Gallus gallus ETV6, Uncharacterized protein [F1NRC2]

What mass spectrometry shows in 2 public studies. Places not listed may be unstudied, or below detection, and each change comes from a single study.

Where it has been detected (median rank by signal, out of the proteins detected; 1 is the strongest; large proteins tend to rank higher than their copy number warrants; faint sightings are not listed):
- chondrogenic micromass culture  rank 3400 of 5900 (1 study)
- midbrain  rank 3800 of 5800 (1 study)

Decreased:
- chondrogenic micromass cultures from chicken embryonic limb bud chondroprogenitor cells; day 15 vs day 1 of chondrogenic culture: 1.6-fold (n=3)
- chondrogenic micromass cultures from chicken embryonic limb bud chondroprogenitor cells; day 6 vs day 1 of chondrogenic culture: 2.2-fold (n=3)